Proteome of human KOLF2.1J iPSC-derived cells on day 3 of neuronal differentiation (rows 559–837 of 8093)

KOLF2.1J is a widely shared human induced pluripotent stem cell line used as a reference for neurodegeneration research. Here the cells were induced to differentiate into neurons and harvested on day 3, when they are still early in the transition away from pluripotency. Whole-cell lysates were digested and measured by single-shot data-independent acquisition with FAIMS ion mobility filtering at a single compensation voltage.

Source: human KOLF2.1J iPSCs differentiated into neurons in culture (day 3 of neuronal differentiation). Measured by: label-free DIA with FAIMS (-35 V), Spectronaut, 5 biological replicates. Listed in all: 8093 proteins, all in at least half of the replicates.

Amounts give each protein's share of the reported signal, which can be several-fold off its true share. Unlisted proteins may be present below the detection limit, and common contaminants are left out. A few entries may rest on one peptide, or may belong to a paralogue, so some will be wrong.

rank,gene_name,name,share (%),seen_in
559,UBE2E1,Ubiquitin-conjugating enzyme E2 E1,0.035,5/5
560,SF3B1,Splicing factor 3B subunit 1,0.035,5/5
561,CSNK2A1,Casein kinase II subunit alpha,0.035,5/5
562,CHRNB2,Neuronal acetylcholine receptor subunit beta-2,0.035,4/5
563,DYNC1LI1,Cytoplasmic dynein 1 light intermediate chain 1,0.035,5/5
564,SMU1,WD40 repeat-containing protein SMU1,0.035,5/5
565,MTREX,Exosome RNA helicase MTR4,0.035,5/5
566,EIF4A2,Eukaryotic initiation factor 4A-II,0.035,5/5
567,HADHA,"Trifunctional enzyme subunit alpha, mitochondrial",0.035,5/5
568,BLMH,Bleomycin hydrolase,0.035,5/5
569,USP10,Ubiquitin carboxyl-terminal hydrolase 10,0.035,5/5
570,TUBB,Tubulin beta chain,0.034,5/5
571,ADAR,Double-stranded RNA-specific adenosine deaminase,0.034,5/5
572,ATP6V1A,V-type proton ATPase catalytic subunit A,0.034,5/5
573,RBBP4,Histone-binding protein RBBP4,0.034,5/5
574,SEC63,Translocation protein SEC63 homolog,0.034,5/5
575,MSI1,RNA-binding protein Musashi homolog 1,0.034,5/5
576,GNAI1,Guanine nucleotide-binding protein G(i) subunit alpha-1,0.034,5/5
577,HDGFL2,Hepatoma-derived growth factor-related protein 2,0.034,5/5
578,ECH1,"Delta(3,5)-Delta(2,4)-dienoyl-CoA isomerase, mitochondrial",0.034,5/5
579,ACADVL,"Very long-chain specific acyl-CoA dehydrogenase, mitochondrial",0.034,5/5
580,RRM1,Ribonucleoside-diphosphate reductase large subunit,0.034,5/5
581,EIF3E,Eukaryotic translation initiation factor 3 subunit E,0.034,5/5
582,PYM1,Partner of Y14 and mago,0.033,5/5
583,MOGS,Mannosyl-oligosaccharide glucosidase,0.033,5/5
584,CRYZ,Quinone oxidoreductase,0.033,5/5
585,ABCE1,ATP-binding cassette sub-family E member 1,0.033,5/5
586,EZR,Ezrin,0.033,5/5
587,PSMD7,26S proteasome non-ATPase regulatory subunit 7,0.033,5/5
588,LSS,Lanosterol synthase,0.033,5/5
589,TMED7,Transmembrane emp24 domain-containing protein 7,0.033,5/5
590,ETFB,Electron transfer flavoprotein subunit beta,0.033,5/5
591,DNM2,Dynamin-2,0.033,5/5
592,CEPT1,Choline/ethanolaminephosphotransferase 1,0.033,5/5
593,DCXR,L-xylulose reductase,0.033,5/5
594,UGDH,UDP-glucose 6-dehydrogenase,0.033,5/5
595,MIF,Macrophage migration inhibitory factor,0.033,5/5
596,UBE2N,Ubiquitin-conjugating enzyme E2 N,0.033,5/5
597,ESYT1,Extended synaptotagmin-1,0.032,5/5
598,ATP1B3,Sodium/potassium-transporting ATPase subunit beta-3,0.032,5/5
599,OTUB1,Ubiquitin thioesterase OTUB1,0.032,5/5
600,ETFA,"Electron transfer flavoprotein subunit alpha, mitochondrial",0.032,5/5
601,RALY,RNA-binding protein Raly,0.032,5/5
602,AKR1A1,Aldo-keto reductase family 1 member A1,0.032,5/5
603,HACD3,Very-long-chain (3R)-3-hydroxyacyl-CoA dehydratase 3,0.032,5/5
604,BCCIP,BRCA2 and CDKN1A-interacting protein,0.032,5/5
605,YBX3,Y-box-binding protein 3,0.032,5/5
606,WARS1,"Tryptophan--tRNA ligase, cytoplasmic",0.032,5/5
607,COMT,Catechol O-methyltransferase,0.032,5/5
608,SEC11A,Signal peptidase complex catalytic subunit SEC11A,0.032,5/5
609,NUDC,Nuclear migration protein nudC,0.032,5/5
610,RANGAP1,Ran GTPase-activating protein 1,0.032,5/5
611,GNAO1,Guanine nucleotide-binding protein G(o) subunit alpha,0.032,5/5
612,MPDZ,Multiple PDZ domain protein,0.032,5/5
613,TBCA,Tubulin-specific chaperone A,0.032,5/5
614,RPL23A,Large ribosomal subunit protein uL23,0.032,5/5
615,PHF5A,PHD finger-like domain-containing protein 5A,0.032,5/5
616,EIF2B1,Translation initiation factor eIF2B subunit alpha,0.032,5/5
617,SRP68,Signal recognition particle subunit SRP68,0.032,5/5
618,NUDT21,Cleavage and polyadenylation specificity factor subunit 5,0.031,5/5
619,YWHAB,14-3-3 protein beta/alpha,0.031,5/5
620,CLIC4,Chloride intracellular channel protein 4,0.031,5/5
621,TRIM71,E3 ubiquitin-protein ligase TRIM71,0.031,5/5
622,HSP90AB1,Heat shock protein HSP 90-beta,0.031,5/5
623,PCBP4,Poly(rC)-binding protein 4,0.031,5/5
624,NSUN2,RNA cytosine C(5)-methyltransferase NSUN2,0.031,5/5
625,NIPSNAP1,Protein NipSnap homolog 1,0.031,5/5
626,SAXO3,Stabilizer of axonemal microtubules 3,0.031,5/5
627,NTPCR,Cancer-related nucleoside-triphosphatase,0.031,5/5
628,BLVRA,Biliverdin reductase A,0.031,5/5
629,CLASP1,CLIP-associating protein 1,0.031,5/5
630,ARF4,ADP-ribosylation factor 4,0.031,5/5
631,HSD17B12,Very-long-chain 3-oxoacyl-CoA reductase,0.031,5/5
632,RHOC,Rho-related GTP-binding protein RhoC,0.031,5/5
633,SURF4,Surfeit locus protein 4,0.031,5/5
634,VARS2,"Valine--tRNA ligase, mitochondrial",0.031,5/5
635,MAPK1,Mitogen-activated protein kinase 1,0.031,5/5
636,APMAP,Adipocyte plasma membrane-associated protein,0.031,5/5
637,PTPRO,Receptor-type tyrosine-protein phosphatase O,0.031,5/5
638,XPOT,Exportin-T,0.031,5/5
639,COPG2,Coatomer subunit gamma-2,0.031,5/5
640,EPB41L3,Band 4.1-like protein 3,0.03,5/5
641,ZFR,Zinc finger RNA-binding protein,0.03,5/5
642,SRPRB,Signal recognition particle receptor subunit beta,0.03,5/5
643,BCAT1,"Branched-chain-amino-acid aminotransferase, cytosolic",0.03,5/5
644,HSD17B4,Peroxisomal multifunctional enzyme type 2,0.03,5/5
645,CRKL,Crk-like protein,0.03,5/5
646,RPL3,Large ribosomal subunit protein uL3,0.03,5/5
647,PSMB3,Proteasome subunit beta type-3,0.03,5/5
648,KRT8,"Keratin, type II cytoskeletal 8",0.03,5/5
649,RBM4,RNA-binding protein 4,0.03,5/5
650,TAF15,TATA-binding protein-associated factor 2N,0.03,5/5
651,RCC1,Regulator of chromosome condensation,0.03,5/5
652,HEATR1,HEAT repeat-containing protein 1,0.03,5/5
653,DPYSL5,Dihydropyrimidinase-related protein 5,0.03,5/5
654,BAIAP2,BAR/IMD domain-containing adapter protein 2,0.03,5/5
655,PDHA1,"Pyruvate dehydrogenase E1 component subunit alpha, somatic form, mitochondrial",0.03,5/5
656,ALDH18A1,Delta-1-pyrroline-5-carboxylate synthase,0.029,5/5
657,PYCR1,"Pyrroline-5-carboxylate reductase 1, mitochondrial",0.029,5/5
658,DPYSL3,Dihydropyrimidinase-related protein 3,0.029,5/5
659,NCAPD2,Condensin complex subunit 1,0.029,5/5
660,SEPTIN11,Septin-11,0.029,5/5
661,PCK2,"Phosphoenolpyruvate carboxykinase [GTP], mitochondrial",0.029,5/5
662,MAT2A,S-adenosylmethionine synthase isoform type-2,0.029,5/5
663,OGDH,2-oxoglutarate dehydrogenase complex component E1,0.029,5/5
664,DDX42,ATP-dependent RNA helicase DDX42,0.029,5/5
665,AP2A1,AP-2 complex subunit alpha-1,0.029,5/5
666,RPS27L,Ribosomal protein eS27-like,0.029,5/5
667,AARSD1,Alanyl-tRNA editing protein Aarsd1,0.029,5/5
668,PUF60,Poly(U)-binding-splicing factor PUF60,0.029,5/5
669,GRWD1,Glutamate-rich WD repeat-containing protein 1,0.029,5/5
670,NUP155,Nuclear pore complex protein Nup155,0.029,5/5
671,CKAP5,Cytoskeleton-associated protein 5,0.029,5/5
672,MAP1A,Microtubule-associated protein 1A,0.029,5/5
673,SNRPA1,U2 small nuclear ribonucleoprotein A',0.029,5/5
674,POLR2B,DNA-directed RNA polymerase II subunit RPB2,0.029,5/5
675,ALDOC,Fructose-bisphosphate aldolase C,0.029,5/5
676,EIF4H,Eukaryotic translation initiation factor 4H,0.029,5/5
677,RPS11,Small ribosomal subunit protein uS17,0.029,5/5
678,POR,NADPH--cytochrome P450 reductase,0.029,5/5
679,DPP3,Dipeptidyl peptidase 3,0.029,5/5
680,GSTO1,Glutathione S-transferase omega-1,0.029,5/5
681,MSH2,DNA mismatch repair protein Msh2,0.029,5/5
682,PSMD12,26S proteasome non-ATPase regulatory subunit 12,0.028,5/5
683,NAE1,NEDD8-activating enzyme E1 regulatory subunit,0.028,5/5
684,MTAP,S-methyl-5'-thioadenosine phosphorylase,0.028,5/5
685,DLD,"Dihydrolipoyl dehydrogenase, mitochondrial",0.028,5/5
686,HDGF,Hepatoma-derived growth factor,0.028,5/5
687,ZW10,Centromere/kinetochore protein zw10 homolog,0.028,5/5
688,VPS35,Vacuolar protein sorting-associated protein 35,0.028,5/5
689,SNRPGP15/SNRPG,Putative small nuclear ribonucleoprotein G-like protein 15,0.028,5/5
690,CBR1,Carbonyl reductase [NADPH] 1,0.028,5/5
691,IPO9,Importin-9,0.028,5/5
692,ATXN2L,Ataxin-2-like protein,0.028,5/5
693,ALDH9A1,4-trimethylaminobutyraldehyde dehydrogenase,0.028,5/5
694,DCTN1,Dynactin subunit 1,0.028,5/5
695,AGRN,Agrin,0.028,5/5
696,SUSD2,Sushi domain-containing protein 2,0.028,5/5
697,YTHDF3,YTH domain-containing family protein 3,0.028,5/5
698,ANKS1A,Ankyrin repeat and SAM domain-containing protein 1A,0.028,5/5
699,BSG,Basigin,0.028,5/5
700,GATM,"Glycine amidinotransferase, mitochondrial",0.028,5/5
701,KPNA6,Importin subunit alpha-7,0.028,5/5
702,DNMT1,DNA (cytosine-5)-methyltransferase 1,0.028,5/5
703,HDAC2,Histone deacetylase 2,0.028,5/5
704,AKR7A2,Aflatoxin B1 aldehyde reductase member 2,0.028,5/5
705,RAB38,Ras-related protein Rab-38,0.028,5/5
706,MICAL1,[F-actin]-monooxygenase MICAL1,0.028,5/5
707,PDS5A,Sister chromatid cohesion protein PDS5 homolog A,0.028,5/5
708,NANS,N-acetylneuraminate-9-phosphate synthase,0.028,5/5
709,DHX36,ATP-dependent DNA/RNA helicase DHX36,0.028,5/5
710,EEF1D,Elongation factor 1-delta,0.028,5/5
711,PSMB5,Proteasome subunit beta type-5,0.028,5/5
712,CHORDC1,Cysteine and histidine-rich domain-containing protein 1,0.027,5/5
713,NID1,Nidogen-1,0.027,5/5
714,NAT10,RNA cytidine acetyltransferase,0.027,5/5
715,NDUFB6,NADH dehydrogenase [ubiquinone] 1 beta subcomplex subunit 6,0.027,5/5
716,HMGN4,High mobility group nucleosome-binding domain-containing protein 4,0.027,5/5
717,TXNDC17,Thioredoxin domain-containing protein 17,0.027,5/5
718,FKBP3,Peptidyl-prolyl cis-trans isomerase FKBP3,0.027,5/5
719,MAGED2,Melanoma-associated antigen D2,0.027,5/5
720,EIF1AY/EIF1AX,"Eukaryotic translation initiation factor 1A, Y-chromosomal",0.027,5/5
721,COPB1,Coatomer subunit beta,0.027,5/5
722,DARS1,"Aspartate--tRNA ligase, cytoplasmic",0.027,5/5
723,NCAM1,Neural cell adhesion molecule 1,0.027,5/5
724,TMEM205,Transmembrane protein 205,0.027,5/5
725,PC,"Pyruvate carboxylase, mitochondrial",0.027,5/5
726,SORD,Sorbitol dehydrogenase,0.027,5/5
727,KHSRP,Far upstream element-binding protein 2,0.027,5/5
728,HP1BP3,Heterochromatin protein 1-binding protein 3,0.027,5/5
729,ARPC2,Actin-related protein 2/3 complex subunit 2,0.027,5/5
730,RTN4,Reticulon-4,0.027,5/5
731,EIF2S1,Eukaryotic translation initiation factor 2 subunit 1,0.027,5/5
732,SUCLG1,"Succinate--CoA ligase [ADP/GDP-forming] subunit alpha, mitochondrial",0.027,5/5
733,BCLAF1,Bcl-2-associated transcription factor 1,0.027,5/5
734,G3BP2,Ras GTPase-activating protein-binding protein 2,0.027,5/5
735,LPCAT1,Lysophosphatidylcholine acyltransferase 1,0.027,5/5
736,FDPS,Farnesyl pyrophosphate synthase,0.026,5/5
737,SYP,Synaptophysin,0.026,5/5
738,SNX2,Sorting nexin-2,0.026,5/5
739,SMARCA5,SWI/SNF-related matrix-associated actin-dependent regulator of chromatin subfamily A member 5,0.026,5/5
740,RALA,Ras-related protein Ral-A,0.026,5/5
741,MTDH,Protein LYRIC,0.026,5/5
742,CALM1/CALM2/CALM3,Calmodulin-1,0.026,5/5
743,RAB2A,Ras-related protein Rab-2A,0.026,5/5
744,RPL38,Large ribosomal subunit protein eL38,0.026,5/5
745,COPA,Coatomer subunit alpha,0.026,5/5
746,FLOT2,Flotillin-2,0.026,5/5
747,NRM,Nurim,0.026,5/5
748,ARL6IP5,PRA1 family protein 3,0.026,5/5
749,PDCD6IP,Programmed cell death 6-interacting protein,0.026,5/5
750,TPR,Nucleoprotein TPR,0.026,5/5
751,PCCB,"Propionyl-CoA carboxylase beta chain, mitochondrial",0.026,5/5
752,DNAJA1,DnaJ homolog subfamily A member 1,0.026,5/5
753,HUWE1,E3 ubiquitin-protein ligase HUWE1,0.026,5/5
754,PSMA3,Proteasome subunit alpha type-3,0.026,5/5
755,LAMP1,Lysosome-associated membrane glycoprotein 1,0.026,5/5
756,UBA2,SUMO-activating enzyme subunit 2,0.026,5/5
757,SCARB2,Lysosome membrane protein 2,0.026,5/5
758,CRABP1,Cellular retinoic acid-binding protein 1,0.026,5/5
759,H3-2,,0.026,5/5
760,RPL8,Large ribosomal subunit protein uL2,0.026,5/5
761,ACACA,Acetyl-CoA carboxylase 1,0.026,5/5
762,SRSF5,Serine/arginine-rich splicing factor 5,0.026,5/5
763,TSN,Translin,0.026,5/5
764,ANP32E,Acidic leucine-rich nuclear phosphoprotein 32 family member E,0.026,5/5
765,ST13,Hsc70-interacting protein,0.026,5/5
766,SMN1,Survival motor neuron protein,0.025,5/5
767,EXOC4,Exocyst complex component 4,0.025,5/5
768,ALDH6A1,"Methylmalonate-semialdehyde/malonate-semialdehyde dehydrogenase [acylating], mitochondrial",0.025,5/5
769,AP1M1,AP-1 complex subunit mu-1,0.025,5/5
770,CNN3,Calponin-3,0.025,5/5
771,JPT2,Jupiter microtubule associated homolog 2,0.025,5/5
772,SEC23B,Protein transport protein Sec23B,0.025,5/5
773,NID2,Nidogen-2,0.025,5/5
774,TECR,Very-long-chain enoyl-CoA reductase,0.025,5/5
775,YTHDF2,YTH domain-containing family protein 2,0.025,5/5
776,DDB1,DNA damage-binding protein 1,0.025,5/5
777,NDUFS1,"NADH-ubiquinone oxidoreductase 75 kDa subunit, mitochondrial",0.025,5/5
778,AKAP12,A-kinase anchor protein 12,0.025,5/5
779,ALDH2,"Aldehyde dehydrogenase, mitochondrial",0.025,5/5
780,EXOSC8,Exosome complex component RRP43,0.025,5/5
781,MAPRE1,Microtubule-associated protein RP/EB family member 1,0.025,5/5
782,SPTBN2,"Spectrin beta chain, non-erythrocytic 2",0.025,5/5
783,FUBP1,Far upstream element-binding protein 1,0.025,5/5
784,PGAM5,"Serine/threonine-protein phosphatase PGAM5, mitochondrial",0.025,5/5
785,GPD2,"Glycerol-3-phosphate dehydrogenase, mitochondrial",0.025,5/5
786,DNAJC9,DnaJ homolog subfamily C member 9,0.025,5/5
787,INTU,Protein inturned,0.025,5/5
788,VCL,Vinculin,0.025,5/5
789,NUP205,Nuclear pore complex protein Nup205,0.025,5/5
790,AP2A2,AP-2 complex subunit alpha-2,0.025,5/5
791,DPF2,Zinc finger protein ubi-d4,0.025,5/5
792,PMPCB,Mitochondrial-processing peptidase subunit beta,0.025,5/5
793,TBCD,Tubulin-specific chaperone D,0.025,5/5
794,SAMM50,Sorting and assembly machinery component 50 homolog,0.025,5/5
795,MDC1,Mediator of DNA damage checkpoint protein 1,0.025,5/5
796,ARPC4,Actin-related protein 2/3 complex subunit 4,0.025,5/5
797,SF3B2,Splicing factor 3B subunit 2,0.025,5/5
798,SNRPF,Small nuclear ribonucleoprotein F,0.025,5/5
799,SMS,Spermine synthase,0.025,5/5
800,PSMB4,Proteasome subunit beta type-4,0.024,5/5
801,GNB1,Guanine nucleotide-binding protein G(I)/G(S)/G(T) subunit beta-1,0.024,5/5
802,ARHGEF2,Rho guanine nucleotide exchange factor 2,0.024,5/5
803,FAM98B,Protein FAM98B,0.024,5/5
804,GPC2,Glypican-2,0.024,5/5
805,ACTL6A,Actin-like protein 6A,0.024,5/5
806,DNM1L,Dynamin-1-like protein,0.024,5/5
807,BIRC6,Dual E2 ubiquitin-conjugating enzyme/E3 ubiquitin-protein ligase BIRC6,0.024,5/5
808,FKBP8,Peptidyl-prolyl cis-trans isomerase FKBP8,0.024,5/5
809,TXNRD1,"Thioredoxin reductase 1, cytoplasmic",0.024,5/5
810,RAB1B,Ras-related protein Rab-1B,0.024,5/5
811,RPL10,Large ribosomal subunit protein uL16,0.024,5/5
812,LONP1,"Lon protease homolog, mitochondrial",0.024,5/5
813,RFC3,Replication factor C subunit 3,0.024,5/5
814,FAF2,FAS-associated factor 2,0.024,5/5
815,CARS1,"Cysteine--tRNA ligase, cytoplasmic",0.024,5/5
816,KARS1,Lysine--tRNA ligase,0.024,5/5
817,LUC7L,Putative RNA-binding protein Luc7-like 1,0.024,5/5
818,NUP98,Nuclear pore complex protein Nup98-Nup96,0.024,5/5
819,PDS5B,Sister chromatid cohesion protein PDS5 homolog B,0.024,5/5
820,COL4A1,Collagen alpha-1(IV) chain,0.024,5/5
821,DSTN,Destrin,0.024,5/5
822,TKFC,Triokinase/FMN cyclase,0.024,5/5
823,BAZ1B,Tyrosine-protein kinase BAZ1B,0.024,5/5
824,UTRN,Utrophin,0.024,5/5
825,NDUFS2,"NADH dehydrogenase [ubiquinone] iron-sulfur protein 2, mitochondrial",0.024,5/5
826,NUP133,Nuclear pore complex protein Nup133,0.024,5/5
827,NCLN,BOS complex subunit NCLN,0.024,5/5
828,PNP,Purine nucleoside phosphorylase,0.024,5/5
829,MRPL39,Large ribosomal subunit protein mL39,0.024,5/5
830,AP1G1,AP-1 complex subunit gamma-1,0.024,5/5
831,MARCKSL1,MARCKS-related protein,0.024,5/5
832,PTPN11,Tyrosine-protein phosphatase non-receptor type 11,0.024,5/5
833,DCAF7,DDB1- and CUL4-associated factor 7,0.024,5/5
834,RRBP1,Ribosome-binding protein 1,0.023,5/5
835,NDUFA9,"NADH dehydrogenase [ubiquinone] 1 alpha subcomplex subunit 9, mitochondrial",0.023,5/5
836,CUL3,Cullin-3,0.023,5/5
837,SNRNP40,U5 small nuclear ribonucleoprotein 40 kDa protein,0.023,5/5